## Serine/threonine-protein kinase 32B (Stk32b), Mus musculus [Q9JJX8]

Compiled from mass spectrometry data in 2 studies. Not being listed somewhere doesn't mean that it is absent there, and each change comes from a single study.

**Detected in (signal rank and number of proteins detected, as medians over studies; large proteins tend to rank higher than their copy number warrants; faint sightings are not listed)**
- striatum | #4200 of 7800 (1 study)
- forearm bone | #4000 of 6400 (1 study)
- pelvis | #4100 of 6100 (1 study)